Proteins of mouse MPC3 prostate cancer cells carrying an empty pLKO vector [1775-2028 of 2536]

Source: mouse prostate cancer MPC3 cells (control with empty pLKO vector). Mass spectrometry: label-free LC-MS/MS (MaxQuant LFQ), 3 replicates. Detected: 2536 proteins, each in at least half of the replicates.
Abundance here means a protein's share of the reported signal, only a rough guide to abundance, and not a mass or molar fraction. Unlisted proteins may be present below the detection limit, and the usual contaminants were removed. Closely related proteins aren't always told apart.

rank	gene	accession	protein	amount (ppm)	found_in
1775	Slc25a10	Q9QZD8	Mitochondrial dicarboxylate carrier	27	2/3
1776	Nemf	Q8CCP0	Ribosome quality control complex subunit NEMF	26	3/3
1777	Mt1	P02802	Metallothionein-1	26	2/3
1778	RtcA	Q9D7H3	RNA 3'-terminal phosphate cyclase	26	3/3
1779	Psme4	Q5SSW2	Proteasome activator complex subunit 4	26	3/3
1780	Ublcp1	Q8BGR9	Ubiquitin-like domain-containing CTD phosphatase 1	26	3/3
1781	H1-4	P43274	Histone H1.4	26	3/3
1782	Nop58	Q6DFW4	Nucleolar protein 58	26	3/3
1783	Xrcc5	P27641	X-ray repair cross-complementing protein 5	26	3/3
1784	Snx18	Q91ZR2	Sorting nexin-18	26	3/3
1785	Mkln1	O89050	Muskelin	26	3/3
1786	Ivd	Q9JHI5	Isovaleryl-CoA dehydrogenase, mitochondrial	26	3/3
1787	Cstf2	Q8BIQ5	Cleavage stimulation factor subunit 2	26	3/3
1788	Tacc3	Q9JJ11	Transforming acidic coiled-coil-containing protein 3	26	3/3
1789	Mrpl19	Q9D338	Large ribosomal subunit protein bL19m	26	3/3
1790	Tk1	P04184	Thymidine kinase, cytosolic	26	3/3
1791	Ndufa9	Q9DC69	NADH dehydrogenase [ubiquinone] 1 alpha subcomplex subunit 9, mitochondrial	26	3/3
1792	Mbd3	Q9Z2D8	Methyl-CpG-binding domain protein 3	26	3/3
1793	Ppic	P30412	Peptidyl-prolyl cis-trans isomerase C	26	3/3
1794	Yme1l1	O88967	ATP-dependent zinc metalloprotease YME1L1	26	3/3
1795	Kgd4	Q9CQX8	Alpha-ketoglutarate dehydrogenase component 4	26	3/3
1796	Nub1	P54729	NEDD8 ultimate buster 1	26	3/3
1797	Cep55	Q8BT07	Centrosomal protein of 55 kDa	26	3/3
1798	Ndufa2	Q9CQ75	NADH dehydrogenase [ubiquinone] 1 alpha subcomplex subunit 2	26	3/3
1799	Slc2a1	P17809	Solute carrier family 2, facilitated glucose transporter member 1	25	3/3
1800	Rer1	Q9CQU3	Protein RER1	25	3/3
1801	Ppp6r1	Q7TSI3	Serine/threonine-protein phosphatase 6 regulatory subunit 1	25	3/3
1802	Kti12	Q9D1R2	Protein KTI12 homolog	25	3/3
1803	Sorbs2	Q3UTJ2	Sorbin and SH3 domain-containing protein 2	25	3/3
1804	Utp20	Q5XG71	Small subunit processome component 20 homolog	25	3/3
1805	Dvl2	Q60838	Segment polarity protein dishevelled homolog DVL-2	25	3/3
1806	Tor1aip1	Q921T2	Torsin-1A-interacting protein 1	25	3/3
1807	Tbl1x	Q9QXE7	F-box-like/WD repeat-containing protein TBL1X	25	2/3
1808	Psmg3	Q9CZH3	Proteasome assembly chaperone 3	25	3/3
1809	Peg10	Q7TN75	Retrotransposon-derived protein PEG10	25	3/3
1810	Rexo2	Q9D8S4	Oligoribonuclease, mitochondrial	25	2/3
1811	Chm	Q9QXG2	Rab proteins geranylgeranyltransferase component A 1	25	2/3
1812	Ppp2cb	P62715	Serine/threonine-protein phosphatase 2A catalytic subunit beta isoform	25	3/3
1813	Tmed4	Q8R1V4	Transmembrane emp24 domain-containing protein 4	25	3/3
1814	Zc2hc1a	Q8BJH1	Zinc finger C2HC domain-containing protein 1A	25	3/3
1815	Nup37	Q9CWU9	Nucleoporin Nup37	25	3/3
1816	Sms	P97355	Spermine synthase	25	3/3
1817	Grn	P28798	Progranulin	25	3/3
1818	Cep170	Q6A065	Centrosomal protein of 170 kDa	25	3/3
1819	Rin1	Q921Q7	Ras and Rab interactor 1	25	3/3
1820	Gphn	Q8BUV3	Gephyrin	25	3/3
1821	Rnf126	Q91YL2	E3 ubiquitin-protein ligase RNF126	25	3/3
1822	Ubxn7	Q6P5G6	UBX domain-containing protein 7	25	3/3
1823	Gcc2	Q8CHG3	GRIP and coiled-coil domain-containing protein 2	24	3/3
1824	Gaa	P70699	Lysosomal alpha-glucosidase	24	3/3
1825	Map7d1	A2AJI0	MAP7 domain-containing protein 1	24	3/3
1826	Tsc22d1/Tsc22d3	P62500	TSC22 domain family protein 1	24	3/3
1827	Thumpd1	Q99J36	THUMP domain-containing protein 1	24	3/3
1828	Rwdd1	Q9CQK7	RWD domain-containing protein 1	24	2/3
1829	Dpm3	Q9D1Q4	Dolichol-phosphate mannosyltransferase subunit 3	24	3/3
1830	Mtx1	P47802	Metaxin-1	24	3/3
1831	Strn3	Q9ERG2	Striatin-3	24	3/3
1832	Dnajb12	Q9QYI4	DnaJ homolog subfamily B member 12	24	3/3
1833	Pum1	Q80U78	Pumilio homolog 1	24	3/3
1834	Akt1	P31750	RAC-alpha serine/threonine-protein kinase	24	3/3
1835	Sf3b4	Q8QZY9	Splicing factor 3B subunit 4	24	2/3
1836	Rprd1b	Q9CSU0	Regulation of nuclear pre-mRNA domain-containing protein 1B	24	3/3
1837	Rela	Q04207	Transcription factor p65	24	3/3
1838	Mrpl12	Q9DB15	Large ribosomal subunit protein bL12m	24	3/3
1839	Lss	Q8BLN5	Lanosterol synthase	24	3/3
1840	Stau1	Q9Z108	Double-stranded RNA-binding protein Staufen homolog 1	24	3/3
1841	Gcat	O88986	2-amino-3-ketobutyrate coenzyme A ligase, mitochondrial	24	3/3
1842	Cwc27	Q3TKY6	Spliceosome-associated protein CWC27 homolog	24	3/3
1843	Znrd2	P56873	Protein ZNRD2	24	3/3
1844	Prpf3	Q922U1	U4/U6 small nuclear ribonucleoprotein Prp3	24	3/3
1845	Mmp14	P53690	Matrix metalloproteinase-14	24	3/3
1846	Tmed5	Q9CXE7	Transmembrane emp24 domain-containing protein 5	24	3/3
1847	Crot	Q9DC50	Peroxisomal carnitine O-octanoyltransferase	24	3/3
1848	Naxe	Q8K4Z3	NAD(P)H-hydrate epimerase	24	3/3
1849	Ptcd3	Q14C51	Small ribosomal subunit protein mS39	23	3/3
1850	Mesd	Q9ERE7	LRP chaperone MESD	23	2/3
1851	Stx7	O70439	Syntaxin-7	23	3/3
1852	Supt6h	Q62383	Transcription elongation factor SPT6	23	3/3
1853	Map1lc3b	Q9CQV6	Microtubule-associated protein 1 light chain 3 beta	23	2/3
1854	Slc29a1	Q9JIM1	Equilibrative nucleoside transporter 1	23	3/3
1855	Cdc73	Q8JZM7	Parafibromin	23	3/3
1856	Txndc9	Q9CQ79	Thioredoxin domain-containing protein 9	23	3/3
1857	Irgm1	Q60766	Immunity-related GTPase family M protein 1	23	2/3
1858	Thumpd3	P97770	tRNA (guanine(6)-N(2))-methyltransferase THUMP3	23	3/3
1859	Ppp4r1	Q8K2V1	Serine/threonine-protein phosphatase 4 regulatory subunit 1	23	3/3
1860	Ndufa7	Q9Z1P6	NADH dehydrogenase [ubiquinone] 1 alpha subcomplex subunit 7	23	3/3
1861	Anapc5	Q8BTZ4	Anaphase-promoting complex subunit 5	23	3/3
1862	Plekho2	Q8K124	Pleckstrin homology domain-containing family O member 2	23	3/3
1863	Ndufa13	Q9ERS2	NADH dehydrogenase [ubiquinone] 1 alpha subcomplex subunit 13	23	2/3
1864	Use1	Q9CQ56	Vesicle transport protein USE1	23	3/3
1865	Elp2	Q91WG4	Elongator complex protein 2	23	3/3
1866	REFSEQ:XP_001252647	REFSEQ:XP_001252647		23	3/3
1867	Fto	Q8BGW1	Alpha-ketoglutarate-dependent dioxygenase FTO	23	3/3
1868	Cpsf7	Q8BTV2	Cleavage and polyadenylation specificity factor subunit 7	23	3/3
1869	Ppm1a	P49443	Protein phosphatase 1A	22	3/3
1870	Spp1	P10923	Osteopontin	22	3/3
1871	Q6PIU9	Q6PIU9	Uncharacterized protein FLJ45252 homolog	22	3/3
1872	Mrpl11	Q9CQF0	Large ribosomal subunit protein uL11m	22	3/3
1873	Cpd	O89001	Carboxypeptidase D	22	3/3
1874	H2-D1/H2-L	P01899	H-2 class I histocompatibility antigen, D-B alpha chain	22	3/3
1875	Rap1a	P62835	Ras-related protein Rap-1A	22	2/3
1876	Hbs1l	Q69ZS7	HBS1-like protein	22	3/3
1877	Ube2e2/Ube2e3	Q91W82	Ubiquitin-conjugating enzyme E2 E2	22	3/3
1878	Mavs	Q8VCF0	Mitochondrial antiviral-signaling protein	22	3/3
1879	Ctdp1	Q7TSG2	RNA polymerase II subunit A C-terminal domain phosphatase	22	3/3
1880	Mprip	P97434	Myosin phosphatase Rho-interacting protein	22	3/3
1881	Ncbp2	Q9CQ49	Nuclear cap-binding protein subunit 2	22	3/3
1882	Gnpda1	O88958	Glucosamine-6-phosphate deaminase 1	22	3/3
1883	Cisd2	Q9CQB5	CDGSH iron-sulfur domain-containing protein 2	22	3/3
1884	Praf2	Q9JIG8	PRA1 family protein 2	22	2/3
1885	Rbm26	Q6NZN0	RNA-binding protein 26	22	3/3
1886	Sumf2	Q8BPG6	Inactive C-alpha-formylglycine-generating enzyme 2	22	3/3
1887	Amfr	Q9R049	E3 ubiquitin-protein ligase AMFR	22	3/3
1888	Cdc23	Q8BGZ4	Cell division cycle protein 23 homolog	22	3/3
1889	Smarcc2	Q6PDG5	SWI/SNF complex subunit SMARCC2	22	3/3
1890	Fundc2	Q9D6K8	FUN14 domain-containing protein 2	22	3/3
1891	Npepl1	Q6NSR8	Probable aminopeptidase NPEPL1	22	3/3
1892	Twf2	Q9Z0P5	Twinfilin-2	22	2/3
1893	Exosc7	Q9D0M0	Exosome complex exonuclease RRP42	22	3/3
1894	Polr2c	P97760	DNA-directed RNA polymerase II subunit RPB3	21	3/3
1895	Mrps27	Q8BK72	Small ribosomal subunit protein mS27	21	3/3
1896	Plbd2	Q3TCN2	Putative phospholipase B-like 2	21	3/3
1897	Gmppb	Q8BTZ7	Mannose-1-phosphate guanylyltransferase catalytic subunit beta	21	3/3
1898	Atg3	Q9CPX6	Ubiquitin-like-conjugating enzyme ATG3	21	3/3
1899	Serpine1	P22777	Plasminogen activator inhibitor 1	21	3/3
1900	Ctnnbl1	Q9CWL8	Beta-catenin-like protein 1	21	3/3
1901	Nptn	P97300	Neuroplastin	21	3/3
1902	Skic8	Q9ERF3	Superkiller complex protein 8	21	3/3
1903	Slc7a6os	Q7TPE5	Probable RNA polymerase II nuclear localization protein SLC7A6OS	21	3/3
1904	Ndufa5	Q9CPP6	NADH dehydrogenase [ubiquinone] 1 alpha subcomplex subunit 5	21	3/3
1905	Tor1b	Q9ER41	Torsin-1B	21	3/3
1906	Mmgt1	Q8K273	ER membrane protein complex subunit 5	21	2/3
1907	Triobp	Q99KW3	TRIO and F-actin-binding protein	21	3/3
1908	Pspc1	Q8R326	Paraspeckle component 1	21	3/3
1909	Rabep2	Q91WG2	Rab GTPase-binding effector protein 2	21	3/3
1910	Tubb3	Q9ERD7	Tubulin beta-3 chain	21	2/3
1911	Rab34	Q64008	Ras-related protein Rab-34	21	3/3
1912	Gpx4	O70325	Phospholipid hydroperoxide glutathione peroxidase GPX4	21	2/3
1913	Dhps	Q3TXU5	Deoxyhypusine synthase	21	3/3
1914	Dhx29	Q6PGC1	ATP-dependent RNA helicase DHX29	21	3/3
1915	Snrpg	P62309	Small nuclear ribonucleoprotein G	21	3/3
1916	Txn2	P97493	Thioredoxin, mitochondrial	21	3/3
1917	Plcb3	P51432	1-phosphatidylinositol 4,5-bisphosphate phosphodiesterase beta-3	21	3/3
1918	Rab3gap2	Q8BMG7	Rab3 GTPase-activating protein non-catalytic subunit	21	3/3
1919	Bop1	P97452	Ribosome biogenesis protein BOP1	21	3/3
1920	Gtpbp1	O08582	GTP-binding protein 1	21	3/3
1921	Mrps9	Q9D7N3	Small ribosomal subunit protein uS9m	21	3/3
1922	Cltb	Q6IRU5	Clathrin light chain B	21	3/3
1923	Pcyox1	Q9CQF9	Prenylcysteine oxidase 1	21	3/3
1924	Vac14	Q80WQ2	Protein VAC14 homolog	21	3/3
1925	Prkrip1	Q9CWV6	PRKR-interacting protein 1	21	3/3
1926	Tax1bp3	Q9DBG9	Tax1-binding protein 3	21	3/3
1927	Lage3	Q9CR70	EKC/KEOPS complex subunit Lage3	21	3/3
1928	Tbl2	Q9R099	Transducin beta-like protein 2	20	3/3
1929	Scyl2	Q8CFE4	SCY1-like protein 2	20	3/3
1930	Mapkapk2	P49138	MAP kinase-activated protein kinase 2	20	3/3
1931	Cd81	P35762	CD81 antigen	20	3/3
1932	Brd2	Q7JJ13	Bromodomain-containing protein 2	20	3/3
1933	Vps28	Q9D1C8	Vacuolar protein sorting-associated protein 28 homolog	20	3/3
1934	Atad3a	Q925I1	ATPase family AAA domain-containing protein 3A	20	3/3
1935	Smarcad1	Q04692	SWI/SNF-related matrix-associated actin-dependent regulator of chromatin subfamily A containing DEAD/H box 1	20	3/3
1936	Stt3b	Q3TDQ1	Dolichyl-diphosphooligosaccharide--protein glycosyltransferase subunit STT3B	20	3/3
1937	Lnpep	Q8C129	Leucyl-cystinyl aminopeptidase	20	3/3
1938	Ube2h	P62257	Ubiquitin-conjugating enzyme E2 H	20	3/3
1939	Cherp	Q8CGZ0	Calcium homeostasis endoplasmic reticulum protein	20	3/3
1940	Nup133	Q8R0G9	Nuclear pore complex protein Nup133	20	3/3
1941	Ak4	Q9WUR9	Adenylate kinase 4, mitochondrial	20	2/3
1942	Slmap	Q3URD3	Sarcolemmal membrane-associated protein	20	2/3
1943	Ndc1	Q8VCB1	Nucleoporin NDC1	20	3/3
1944	Mrps34	Q9JIK9	Small ribosomal subunit protein mS34	20	3/3
1945	Ptk2	P34152	Focal adhesion kinase 1	20	3/3
1946	Arfgap3	Q9D8S3	ADP-ribosylation factor GTPase-activating protein 3	20	3/3
1947	Dkc1	Q9ESX5	H/ACA ribonucleoprotein complex subunit DKC1	20	3/3
1948	Prpf31	Q8CCF0	U4/U6 small nuclear ribonucleoprotein Prp31	20	3/3
1949	Tm9sf2	P58021	Transmembrane 9 superfamily member 2	20	2/3
1950	Chd1	P40201	Chromodomain-helicase-DNA-binding protein 1	20	3/3
1951	Timm23	Q9WTQ8	Mitochondrial import inner membrane translocase subunit Tim23	20	3/3
1952	Ubr5	Q80TP3	E3 ubiquitin-protein ligase UBR5	20	3/3
1953	Inppl1	Q6P549	Phosphatidylinositol 3,4,5-trisphosphate 5-phosphatase 2	20	3/3
1954	Aak1	Q3UHJ0	AP2-associated protein kinase 1	20	3/3
1955	Rrp1	P56183	Ribosomal RNA processing protein 1 homolog A	20	3/3
1956	Spag9	Q58A65	C-Jun-amino-terminal kinase-interacting protein 4	20	3/3
1957	Wdr12	Q9JJA4	Ribosome biogenesis protein WDR12	20	3/3
1958	Ncdn	Q9Z0E0	Neurochondrin	20	3/3
1959	Poldip2	Q91VA6	Polymerase delta-interacting protein 2	20	3/3
1960	Smarcb1	Q9Z0H3	SWI/SNF-related matrix-associated actin-dependent regulator of chromatin subfamily B member 1	20	3/3
1961	Steap1	Q9CWR7	STEAP1 protein	20	3/3
1962	Nfix	P70257	Nuclear factor 1 X-type	19	2/3
1963	Cdkn2aip	Q8BI72	CDKN2A-interacting protein	19	3/3
1964	Trim33	Q99PP7	E3 ubiquitin-protein ligase TRIM33	19	3/3
1965	Ubqln4	Q99NB8	Ubiquilin-4	19	3/3
1966	Mpi	Q924M7	Mannose-6-phosphate isomerase	19	3/3
1967	Itpk1	Q8BYN3	Inositol-tetrakisphosphate 1-kinase	19	3/3
1968	Rnaseh2b	Q80ZV0	Ribonuclease H2 subunit B	19	3/3
1969	Aarsd1	Q3THG9	Alanyl-tRNA editing protein Aarsd1	19	3/3
1970	Polr1d	P97304	DNA-directed RNA polymerases I and III subunit RPAC2	19	2/3
1971	Mrpl9	Q99N94	Large ribosomal subunit protein bL9m	19	2/3
1972	Nt5dc3	Q3UHB1	5'-nucleotidase domain-containing protein 3	19	3/3
1973	Prrc2b	Q7TPM1	Protein PRRC2B	19	3/3
1974	Bicd2	Q921C5	Protein bicaudal D homolog 2	19	3/3
1975	Lxn	P70202	Latexin	19	2/3
1976	Pclaf	Q9CQX4	PCNA-associated factor	19	3/3
1977	Lrrc8c	Q8R502	Volume-regulated anion channel subunit LRRC8C	19	3/3
1978	Gmpr2	Q99L27	GMP reductase 2	19	3/3
1979	Mta1	Q8K4B0	Metastasis-associated protein MTA1	19	3/3
1980	Ccdc22	Q9JIG7	Coiled-coil domain-containing protein 22	19	3/3
1981	Sdf2l1	Q9ESP1	Stromal cell-derived factor 2-like protein 1	19	3/3
1982	Carm1	Q9WVG6	Histone-arginine methyltransferase CARM1	19	3/3
1983	Cdk9	Q99J95	Cyclin-dependent kinase 9	19	3/3
1984	Trip6	Q9Z1Y4	Thyroid receptor-interacting protein 6	19	3/3
1985	Babam2	Q8K3W0	BRISC and BRCA1-A complex member 2	19	3/3
1986	U2surp	Q6NV83	U2 snRNP-associated SURP motif-containing protein	19	3/3
1987	Ilf2	Q9CXY6	Interleukin enhancer-binding factor 2	19	3/3
1988	Zwint	Q9CQU5	Outer kinetochore KNL1 complex subunit ZWINT	19	2/3
1989	Cwc15	Q9JHS9	Spliceosome-associated protein CWC15 homolog	19	3/3
1990	Efl1	Q8C0D5	Elongation factor-like GTPase 1	18	3/3
1991	Carhsp1	Q9CR86	Calcium-regulated heat stable protein 1	18	3/3
1992	Znf330	Q922H9	Zinc finger protein 330	18	3/3
1993	Scamp1	Q8K021	Secretory carrier-associated membrane protein 1	18	3/3
1994	Pfkp	Q9WUA3	ATP-dependent 6-phosphofructokinase, platelet type	18	3/3
1995	Lnpk	Q7TQ95	Endoplasmic reticulum junction formation protein lunapark	18	3/3
1996	Mrpl15	Q9CPR5	Large ribosomal subunit protein uL15m	18	3/3
1997	Exoc4	O35382	Exocyst complex component 4	18	3/3
1998	Nop2	Q922K7	28S rRNA (cytosine-C(5))-methyltransferase	18	3/3
1999	Esyt2	Q3TZZ7	Extended synaptotagmin-2	18	3/3
2000	Mrps26	Q80ZS3	Small ribosomal subunit protein mS26	18	3/3
2001	Nudt4/Nudt11/Nudt10	Q8R2U6	Diphosphoinositol polyphosphate phosphohydrolase 2	18	3/3
2002	Galnt2	Q6PB93	Polypeptide N-acetylgalactosaminyltransferase 2	18	3/3
2003	Aldh16a1	Q571I9	Aldehyde dehydrogenase family 16 member A1	18	2/3
2004	Pex5	O09012	Peroxisomal targeting signal 1 receptor	18	3/3
2005	Prmt7	Q922X9	Protein arginine N-methyltransferase 7	18	3/3
2006	Emc3	Q99KI3	ER membrane protein complex subunit 3	18	3/3
2007	Wls	Q6DID7	Protein wntless homolog	18	3/3
2008	Rida	P52760	2-iminobutanoate/2-iminopropanoate deaminase	18	2/3
2009	Plpp1	Q61469	Phospholipid phosphatase 1	18	2/3
2010	Acsl3	Q9CZW4	Fatty acid CoA ligase Acsl3	18	3/3
2011	Pola2	P33611	DNA polymerase alpha subunit B	18	3/3
2012	Gatd3	Q9D172	Glutamine amidotransferase-like class 1 domain-containing protein 3, mitochondrial	18	2/3
2013	Chmp1b1/Chmp1b2	Q99LU0	Charged multivesicular body protein 1B1	18	2/3
2014	Camk1	Q91YS8	Calcium/calmodulin-dependent protein kinase type 1	18	3/3
2015	Cask	O70589	Peripheral plasma membrane protein CASK	18	3/3
2016	Sptlc1	O35704	Serine palmitoyltransferase 1	18	3/3
2017	Pabpn1	Q8CCS6	Polyadenylate-binding protein 2	18	2/3
2018	Psme3ip1	Q91WE2	PSME3-interacting protein	18	3/3
2019	Tradd	Q3U0V2	Tumor necrosis factor receptor type 1-associated DEATH domain protein	18	3/3
2020	Kpna6/Kpna1	O35345	Importin subunit alpha-7	18	3/3
2021	Klc2	O88448	Kinesin light chain 2	18	3/3
2022	Trmt10c	Q3UFY8	tRNA methyltransferase 10 homolog C	18	3/3
2023	Stat6	P52633	Signal transducer and transcription activator 6	18	3/3
2024	Ppm1f	Q8CGA0	Protein phosphatase 1F	17	2/3
2025	Herc4	Q6PAV2	Probable E3 ubiquitin-protein ligase HERC4	17	3/3
2026	Czib	Q8BHG2	CXXC motif containing zinc binding protein	17	2/3
2027	Knstrn	Q9D9Z1	Small kinetochore-associated protein	17	3/3
2028	Cpe	Q00493	Carboxypeptidase E	17	3/3